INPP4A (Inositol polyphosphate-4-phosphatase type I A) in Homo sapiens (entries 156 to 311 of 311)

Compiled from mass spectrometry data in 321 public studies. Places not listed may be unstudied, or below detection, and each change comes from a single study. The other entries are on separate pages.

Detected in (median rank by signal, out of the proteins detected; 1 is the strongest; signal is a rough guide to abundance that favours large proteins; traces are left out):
differentiated neural progenitor cells; rank 4000 of 5900 (1 study)
cancer cell lines; rank 4500 of 7300 (1 study)
GSC456 glioblastoma stem cells; rank 4400 of 7000 (1 study)
mesenchymal stem cells; rank 4500 of 7500 (1 study)
osteosarcoma cells; rank 4400 of 7100 (1 study)
Merkel cell carcinoma xenograft tumor (Homo sapiens with Mus musculus); rank 5500 of 11000 (1 study)
adrenal gland; rank 4400 of 6900 (2 studies, 3800 to 5100)
embryonic stem cells; rank 4800 of 8100 (4 studies, 3500 to 6100)
BT-549 cells; rank 4600 of 7500 (1 study)
THP-1 cells; rank 4100 of 6000 (3 studies, 2500 to 4200)
cervical squamous cell carcinoma cells; rank 4300 of 6300 (1 study)
lentoid bodies; rank 5000 of 8700 (1 study)
fibroblasts; rank 4600 of 7300 (1 study)
fibroblasts (Homo sapiens with Murine respirovirus); rank 4600 of 7300 (1 study)
NCI-H660 cells; rank 5200 of 9500 (1 study)
hESC-derived organoids; rank 4600 of 7200 (1 study)
HAP1 cells; rank 4700 of 7600 (5 studies, 4500 to 5700)
MV4-11 cells; rank 4600 of 7400 (3 studies, 4300 to 4900)
TT cells; rank 4900 of 8100 (1 study)
PC-3 cells; rank 5000 of 8300 (2 studies, 4100 to 5800)
iPSC-derived cardiomyocytes; rank 5100 of 8600 (2 studies, 3000 to 7200)
colorectal cancer organoids; rank 4400 of 6400 (1 study)
HT-1080 cells; rank 5200 of 8900 (1 study)
HFFF2 cells; rank 4500 of 6700 (1 study)
A549 cells (Homo sapiens with Simian adenovirus Y25 with Severe acute respiratory syndrome coronavirus 2); rank 4400 of 6400 (1 study)
A673 cells; rank 4400 of 6300 (1 study)
RKO cells; rank 4500 of 6600 (2 studies, 3900 to 5100)
MCF-7 cells; rank 5100 of 8300 (2 studies, 4500 to 5600)
LM2 cells; rank 4800 of 7400 (1 study)
SW480 cells; rank 5100 of 8500 (3 studies, 3900 to 6300)
MEL202 R625G-DEG cells; rank 5000 of 7900 (1 study)
HUVEC; rank 5200 of 8500 (3 studies, 2700 to 5900)
MDA-MB-468 cells; rank 5900 of 11000 (1 study)
LS180 cells; rank 5900 of 11000 (1 study)
aortic endothelial cells; rank 5300 of 8600 (1 study)
GAMG cells; rank 4900 of 7400 (1 study)
PSN1 cells; rank 5400 of 8900 (1 study)
A549 cells; rank 5000 of 7700 (10 studies, middle half 4400 to 5500)
bone marrow mesenchymal stem cells; rank 4800 of 7100 (1 study)
cardiac endothelial cells; rank 5300 of 8400 (1 study)
BLM cells; rank 5100 of 7700 (1 study)
EBC-1 cells; rank 4900 of 7100 (1 study)
endothelial colony forming cells; rank 5300 of 8300 (1 study)
liver endothelial cells; rank 5400 of 8400 (1 study)
lung endothelial cells; rank 5400 of 8500 (1 study)
giant cell tumor of bone cells; rank 4900 of 7000 (1 study)
MEG-01 cells; rank 5100 of 7400 (1 study)
NCI-H2030 cells; rank 5200 of 7900 (1 study)
SEM cells; rank 5300 of 8100 (1 study)
mobilized peripheral blood CD34+ cells; rank 5400 of 8300 (1 study)
SUM159PT cells; rank 5000 of 7200 (1 study)
iPSC-derived astrocytes (Homo sapiens with JC polyomavirus); rank 5200 of 7600 (1 study)
kidney endothelial cells; rank 5500 of 8500 (1 study)
prostate cancer cells; rank 5500 of 8400 (2 studies, 4300 to 6700)
leukemic stem/progenitor cells; rank 5300 of 7800 (1 study)
IMR-90 cells; rank 5200 of 7500 (1 study)
T-REx-293 cells; rank 5700 of 8900 (1 study)
renal proximal tubular epithelial cells (Homo sapiens with BK polyomavirus); rank 5200 of 7500 (1 study)
renal proximal tubular epithelial cells; rank 5300 of 7500 (1 study)
PANC-1 cells; rank 5400 of 7800 (1 study)
head and neck squamous cell carcinoma tumor; rank 5900 of 9200 (1 study)
blood outgrowth endothelial cells; rank 5600 of 8300 (1 study)
trophectoderm-like cells; rank 5700 of 8600 (1 study)
LNCaP cells; rank 5800 of 8800 (1 study)
brain endothelial cells; rank 5700 of 8500 (1 study)
NCI-H1975 cells; rank 5500 of 7900 (1 study)
LPS141 cells; rank 5700 of 8200 (1 study)
DLD-1 cells; rank 6100 of 9300 (2 studies, 5900 to 6300)
colorectal tumor; rank 6600 of 10000 (1 study)

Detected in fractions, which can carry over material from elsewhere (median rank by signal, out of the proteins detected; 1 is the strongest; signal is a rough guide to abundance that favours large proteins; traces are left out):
OVCAR-8 cells, cell surface; rank 210 of 1300 (1 study)
angular gyrus, Sarkosyl-soluble fraction; rank 760 of 4000 (1 study)
plasma cells, cell surface; rank 840 of 3500 (1 study)
angular gyrus, sarkosyl-insoluble fraction; rank 1600 of 7500 (1 study)
cerebral cortex, synaptoneurosomes; rank 1500 of 5400 (1 study)

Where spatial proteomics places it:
cytosol; NCI-H727 cells, SGBS adipocytes, SGBS preadipocytes
nucleus; U2OS cells, CFBE41o- cells

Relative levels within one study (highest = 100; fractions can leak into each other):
pleura cancer cell lines 100, haematopoietic and lymphoid cancer cell lines 57, kidney cancer cell lines 47, thyroid cancer cells 46, down to upper aerodigestive tract cancer cell lines 30
HCC1569 cells 100, HCC1954 cells 88, MCF7 cells 68, SK-BR-3 cells 68, down to HCC1937 cells 53
BT-20 cells 100, MDA-MB-157 cells 69, CAL-51 cells 68, HCC1143 cells 61, down to T47D cells 46
SUM185PE cells 100, MDA-MB-231 cells 89, HCC1599 cells 84, MDA-MB-468 cells 77, down to HCC1937 cells 52
TALL-104 cells 100, COG-LL-317 cells 43, Jurkat cells 40, CCRF-HSB-2 cells 35, down to MHH-CALL-3 cells 14
COR-L24 cells 100, TT cells 58, KYSE-270 cells 9
Jurkat cells 100, HEK293T cells 32, CAL-33 cells 27, SK-N-AS cells 23
HEK293T cells 100, U2OS cells 88, RPE1 cells 57, HCT116 cells 57
Jurkat cells 100, BLM cells 39, NCI-H2030 cells 37, MCF7 cells 33, down to SK-MEL-147 cells 26
Jurkat cells 100, HEK293 cells 16, LNCaP cells 11, U2OS cells 10, down to HepG2 cells 3

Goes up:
human 22Rv1 prostate cancer cells vs human RWPE-1 benign prostate epithelial cells | 22Rv1 prostate cancer cells vs benign RWPE-1 cells, both in MEM | quantified only in 22Rv1 (n=3)
primary B cells isolated from human peripheral blood and cultured | EBV infection (7 days) vs uninfected | 1.5x (n=3)
primary B cells isolated from human peripheral blood and cultured | EBV infection (14 days) vs uninfected | 1.9x (n=3)
primary B cells isolated from human peripheral blood and cultured | EBV infection (28 days) vs uninfected | 2.2x (n=3)
10-week cortical organoids differentiated from human induced pluripotent stem cells vs human induced pluripotent stem cells (UCLiOO017-A-1 line) | cortical organoids (IDMA medium) vs undifferentiated iPSCs | 15x (n=3)
10-week cortical organoids differentiated from human induced pluripotent stem cells vs human induced pluripotent stem cells (UCLiOO017-A-1 line) | cortical organoids (BrainPhys medium) vs undifferentiated iPSCs | 13x (n=3)
human neural stem cells differentiated in culture for 14 days vs human neural stem cells in culture | 14 days of differentiation (PBS) vs undifferentiated | 1.8x (n=3)
embryoid bodies differentiated from human hi12 iPSCs vs human hi12 induced pluripotent stem cells | embryoid bodies vs iPSCs | 1.9x (n=3)
human hiPSC-derived Ngn2-induced neurons vs human hiPSCs | Ngn2-induced neurons (18 days) vs hiPSCs | 7.6x (n=2)
H9 human embryonic stem cells differentiating into induced neurons by NGN2 induction | day 1 vs day 0 of neuronal differentiation | 1.4x (n=2)
H9 human embryonic stem cells differentiating into induced neurons by NGN2 induction | day 2 vs day 0 of neuronal differentiation | 1.5x (n=2)
H9 human embryonic stem cells differentiating into induced neurons by NGN2 induction | day 4 vs day 0 of neuronal differentiation | 1.5x (n=2)
H9 human embryonic stem cells differentiating into induced neurons by NGN2 induction | day 6 vs day 0 of neuronal differentiation | 1.5x (n=2); this study has 3 more such comparisons
human iPSC-derived NGN2-induced glial-free excitatory neurons (igNeurons) differentiated from iPSCs | 9 days of differentiation vs undifferentiated iPSCs | 2.5x (n=3)
human iPSC-derived NGN2-induced glial-free excitatory neurons (igNeurons) differentiated from iPSCs | day 40 neurons vs undifferentiated iPSCs | 3.7x (n=3)
human iPSC-derived cells carrying doxycycline-inducible NGN2, cultured feeder-free | day 7 of neuronal induction vs undifferentiated iPSCs | 4.9x (n=3)
human iPSC-derived cells carrying doxycycline-inducible NGN2, cultured feeder-free | day 14 of neuronal induction vs undifferentiated iPSCs | 5.2x (n=3)
human KOLF2.1J iPSCs differentiated into neurons in culture | day 7 of neuronal differentiation vs undifferentiated iPSCs | 1.9x (n=5)
human KOLF2.1J iPSCs differentiated into neurons in culture | day 10 of neuronal differentiation vs undifferentiated iPSCs | 2.6x (n=5)
human KOLF2.1J iPSCs differentiated into neurons in culture | day 14 of neuronal differentiation vs undifferentiated iPSCs | 3.2x (n=5)
human KOLF2.1J iPSCs differentiated into neurons in culture | day 21 of neuronal differentiation vs undifferentiated iPSCs | 3.6x (n=5)
human KOLF2.1J iPSCs differentiated into neurons in culture | day 28 of neuronal differentiation vs undifferentiated iPSCs | 4x (n=5)
human NGN3-inducible iPSC-derived neurons (NGN3m line) differentiated in culture | day 5 vs day 0 of doxycycline-induced NGN3 differentiation | 1.5x (n=3)
human NGN3-inducible iPSC-derived neurons (NGN3m line) differentiated in culture | day 5 vs day 3 of doxycycline-induced NGN3 differentiation | 2x (n=3)
human Ff-I01 iPSCs differentiated into hepatocyte-like cells in 2D culture | day 4 of differentiation vs day 0 iPSCs | 3.5x (n=2)
human Ff-I01 iPSCs differentiated into hepatocyte-like cells in 2D culture | day 7 of differentiation vs day 0 iPSCs | 1.6x (n=3)
human LUHMES cells differentiated towards neurons in culture | day 15 of differentiation vs day 0, wild type | 8.2x (n=3)
human MCF7 breast cancer cells | long-term estrogen deprivation vs parental regular medium | 1.5x (n=3)
human PC-3 prostate cancer cells | long-term zinc treatment vs untreated | 1.9x (n=3)
human PC3 prostate cancer cells vs human RWPE-1 benign prostate epithelial cells | PC3 prostate cancer cells vs benign RWPE-1 cells, both in MEM | quantified only in PC3 (n=3)
human ReNcell neural stem cells differentiated into neurons | day 3 vs day 0 of neuronal induction, 2D culture | 1.8x (n=2)
human ReNcell neural stem cells differentiated into neurons | day 8 vs day 0 of neuronal induction, 2D culture | 2.5x (n=2)
human ReNcell neural stem cells differentiated into neurons | day 18 vs day 0 of neuronal induction, 2D culture | 2.4x (n=2)
human ReNcell neural stem cells differentiated into neurons | day 3 vs day 0 of neuronal induction, 3D culture | 1.6x (n=2); this study has 2 more such comparisons
human SH-SY5Y neuroblastoma cells | differentiated vs undifferentiated, wild type | 1.8x (n=3)
human SH-SY5Y neuroblastoma cells | heterozygous USP7 knockout vs wild type, undifferentiated | 1.6x (n=3)
human naive pluripotent stem cells differentiated in 2D culture toward trophectoderm | 2% DMSO vs N2B27 medium without DMSO | 1.6x

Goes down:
human A549-ACE2 cells | DZNep vs vehicle, SARS-CoV infected | quantified only in SARS-CoV vehicle (n=4)
brain tissue from human donors | c9+FTLD-TDP vs healthy control | 3x (n=10)
frontal cortex tissue homogenates from human donors | Alzheimer's disease (Braak 4-6) vs non-demented controls (Braak 0-3) | 1.8x (n=30)
frontal cortex tissue homogenates from human donors | cerebral amyloid angiopathy vs non-demented controls (Braak 0-3) | 2x (n=5)
human iPSC-derived cardiomyocytes | day 60 vs day 5 of maturation, wild type | quantified only in WT day 5 (n=3)
human Ff-I01 iPSCs differentiated into hepatocyte-like cells in 2D culture | day 13 of differentiation vs day 0 iPSCs | 1.6x (n=3)
human Ff-I01 iPSCs differentiated into hepatocyte-like cells in 2D culture | day 17 of differentiation vs day 0 iPSCs | 3.1x (n=2)
human Ff-I01 iPSCs differentiated into hepatocyte-like cells in 2D culture | day 21 of differentiation vs day 0 iPSCs | 2.7x (n=3)
human induced pluripotent stem cell-derived retinal pigment epithelium monolayers | 48 h after enzymatic dissociation vs undissociated monolayer | 1.3x (n=3)
human SH-SY5Y neuroblastoma cells | retinoic acid (7 days) vs vehicle | 2.1x (n=3)
human SK-MEL-2 melanoma cells | CDS2 knockout vs control sgRNA | 2.2x (n=4)
in vitro stimulated primary human T cells | chronic vs acute stimulation at day 6 | 1.8x (n=3)
in vitro stimulated primary human T cells | chronic vs acute stimulation at day 8 | 3.9x (n=3)

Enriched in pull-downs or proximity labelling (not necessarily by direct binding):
anti-GFP co-IPs from human HEK293T cells expressing eGFP-tagged proteins | wild-type eGFP-FUS co-IP vs FLAG-eGFP control co-IP | quantified only in WT FUS (n=3)
RNA-binding protein pull-downs from human Jurkat T cells co-incubated with EVs from RBE cells | EV RNA-tagged pull-down vs control, 1 h co-incubation | 6.2x (n=3)
RNA-binding protein pull-downs from human Jurkat T cells co-incubated with EVs from RBE cells | EV RNA-tagged pull-down vs control, 3 h co-incubation | 12x (n=3)
RNA-binding protein pull-downs from human Jurkat T cells co-incubated with EVs from RBE cells | EV RNA-tagged pull-down vs control, 5 h co-incubation | 8.6x (n=3)
RIME pull-downs from human MCF7 cells | anti-ER pull-down vs rabbit IgG, both Nutlin-treated | quantified only in ER Nutlin (n=4)

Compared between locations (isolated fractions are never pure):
extracellular vesicles isolated by density gradient from postmortem brain tissue of individuals with Alzheimer's disease | density fraction 4 (endo-lysosomal-enriched EVs) vs fraction 1 (plasma membrane-enriched EVs) | 2.2x higher (n=8)
Homo sapiens CD4+ T cells | nucleus vs cytosol, resting cells | 3.6x lower (n=3)
Homo sapiens CD4+ T cells | membrane/organelle fraction vs cytosol, resting cells | 3.2x lower (n=3)
cortical brain tissue of healthy adult humans | isolated cerebral vessels vs bulk cortical tissue | 3.6x lower (n=4)
human neural stem cells | nucleus vs whole cell input | 1.6x lower (n=4)
human neural stem cells | nucleus vs cytosol | 1.8x lower (n=4)
Homo sapiens | hSYN1::dTomato+ neurons vs SOX2::EGFP+ progenitors at day 40 | 1.4x higher (n=3)
Homo sapiens | hSYN1::dTomato+ neurons vs SOX2::EGFP+ progenitors at day 60 | 1.4x higher (n=3)
Homo sapiens | hSYN1::dTomato+ neurons vs SOX2::EGFP+ progenitors at day 120 | 1.4x higher (n=3)
Homo sapiens | islets vs exocrine tissue, non-pregnant | 2.4x higher (n=6)
laser-microdissected formalin-fixed post-mortem human brain tissue | white matter vs cortex in control brain | 2.1x lower (n=3)

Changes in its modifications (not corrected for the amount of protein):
S214 phosphorylation (Q96PE3): human SW-480 colorectal adenocarcinoma cells | LB-100 (4 µM, 12 h) vs untreated | 2.4x higher (n=4)
S487 phosphorylation (Q96PE3): human HaCaT cells | 10% serum (10 min) vs untreated | 1.5x lower (n=4)
S487 phosphorylation (Q96PE3): human ML-1 cells | 10% serum (10 min) vs untreated | 1.6x lower (n=4)
S955 phosphorylation (Q96PE3): human BL-2 Burkitt lymphoma cells | 30 min anti-IgM stimulation vs unstimulated, both with DMSO solvent | 3.7x higher (n=2)